== Kcnb1 – Potassium voltage-gated channel subfamily B member 1 in Mus musculus ==

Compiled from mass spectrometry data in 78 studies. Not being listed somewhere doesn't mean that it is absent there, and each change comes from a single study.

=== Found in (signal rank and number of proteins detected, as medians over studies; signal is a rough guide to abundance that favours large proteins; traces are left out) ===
retina; rank 750 of 3000 (16 studies, middle half 610 to 1100)
neural retina; rank 1400 of 6200 (2 studies, 1300 to 1400)
dentate gyrus granule cell layer; rank 1600 of 3700 (1 study)
forebrain excitatory neurons; rank 1800 of 4700 (1 study)
hippocampal CA pyramidal cell layer; rank 1800 of 3800 (1 study)
cerebral cortex; rank 2800 of 6500 (8 studies, middle half 2500 to 3600)
thalamus; rank 3400 of 8800 (1 study)
striatum; rank 3100 of 7200 (4 studies, 2800 to 4500)
prefrontal cortex; rank 2900 of 5600 (4 studies, 2400 to 3300)
brain; rank 3500 of 6800 (16 studies, middle half 2700 to 4100)
hippocampus; rank 3700 of 6600 (10 studies, middle half 3500 to 4400)
brown adipose tissue; rank 3200 of 4700 (1 study)
cortex; rank 4000 of 6700 (1 study)
hypothalamus; rank 4200 of 6000 (1 study)
MIN6 cells; rank 5000 of 8300 (1 study)
liver; rank 6100 of 11000 (1 study)
kidney; rank 6700 of 11000 (1 study)

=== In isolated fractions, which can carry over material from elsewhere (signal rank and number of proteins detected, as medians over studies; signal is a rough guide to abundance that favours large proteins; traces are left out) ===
retina photoreceptor segments, photoreceptor segments; rank 180 of 3000 (1 study)
retina, membranes; rank 280 of 2600 (2 studies, 240 to 310)
retina outer nuclear layer, outer nuclear layer; rank 780 of 3200 (1 study)
striatum, synaptic membranes; rank 780 of 3000 (1 study)
brain, membranes; rank 1200 of 4300 (2 studies, 990 to 1300)
cerebral cortex, synaptosomes; rank 2300 of 8100 (1 study)

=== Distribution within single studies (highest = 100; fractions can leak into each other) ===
brain 100, liver 46, kidney 33
dorsal root ganglion 100, dorsal spinal cord 76
frontal cortex 100, olfactory bulb 97, hippocampus 58, striatum 46, down to cerebellum 22

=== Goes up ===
4 weeks vs 1 week of age [brain of C57BL/6J mice]: 3x (n=9)

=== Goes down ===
high-fat diet vs normal chow diet [interscapular brown adipose tissue of mice]: 2.9x (n=4)
AdipoR1 knockout vs wild type [neural retina of mice]: 3.3x (n=6)

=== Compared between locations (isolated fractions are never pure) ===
cerebellum vs hippocampus, males [Mus musculus synaptic membranes]: 7.8x lower (n=4)
cerebellum vs frontal cortex [Mus musculus]: 4.3x lower (n=8)
hippocampus vs cerebral cortex [Mus musculus]: 1.8x lower (n=16)
kidney vs brain [Mus musculus]: 3.1x lower (n=2)
liver vs brain [Mus musculus]: 2.2x lower (n=2)
outer nuclear layer vs photoreceptor segments, in control mice [Mus musculus]: 6.6x lower (n=6)

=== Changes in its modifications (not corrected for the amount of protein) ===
S457 phosphorylation (Q03717): P301S (PS19) tauopathy model vs wild type [brain (anterior left hemisphere) of mice]: 2.1x higher (n=4)
S541 phosphorylation (Q03717): high KCl (56 mM, 5 min) vs low KCl (5.6 mM, 5 min) [cultured hippocampal neurons from mouse embryos (DIV21)]: 2.3x lower (n=4)
S541 phosphorylation (Q03717): norepinephrine (30 min) vs untreated [isolated pancreatic islets of mice]: 1.3x lower (n=3)
S655 phosphorylation (Q03717): high KCl (56 mM, 5 min) vs low KCl (5.6 mM, 5 min) [cultured hippocampal neurons from mouse embryos (DIV21)]: 1.8x lower (n=4)
S655 phosphorylation (Q03717): pilocarpine-induced status epilepticus vs mock treatment, both 24 h after, diazepam given to both [hippocampus of adult male C57BL/6N mice]: 1.5x lower (n=4)
S655 phosphorylation (Q03717): 450 mOsm/l medium vs 350 mOsm/l control, both at 37 °C [quiescent primary lung fibroblasts from mice, grown to confluence in culture]: 1.4x lower (n=2)
S655+S659 phosphorylation (Q03717): TrkC D240A;D242A knock-in vs wild type [cortex of 4-6 week-old mice]: 1.6x higher (n=4)
T781 phosphorylation (Q03717): TrkC D240A;D242A knock-in vs wild type [cortex of 4-6 week-old mice]: 2.2x lower (n=4)